Vitis vinifera VIT_04s0023g00820 – ER membrane protein complex subunit 10

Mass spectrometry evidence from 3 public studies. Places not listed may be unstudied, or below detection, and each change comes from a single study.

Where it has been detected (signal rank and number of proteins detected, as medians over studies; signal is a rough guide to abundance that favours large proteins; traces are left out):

• leaf petiole (Vitis vinifera with Grapevine red blotch virus)  no. 420 of 4000 (1 study)
• leaf petiole  no. 500 of 3900 (1 study)
• berry skin (Vitis vinifera with Vitis labrusca)  no. 540 of 820 (1 study)
• berry mesocarp  no. 780 of 1400 (1 study)
• young leaf (Vitis vinifera with Grapevine red blotch virus)  no. 1500 of 2400 (1 study)
• young leaf  no. 1500 of 2400 (1 study)
• leaf (Vitis vinifera with Grapevine red blotch virus)  no. 1700 of 3000 (1 study)
• leaf  no. 1800 of 2900 (1 study)

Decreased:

• veraison vs pre-veraison [berry mesocarp of Niagara Rosada grapevine]: 4.1× (n=3)
• post-veraison vs pre-veraison [berry mesocarp of Niagara Rosada grapevine]: 3.6× (n=3)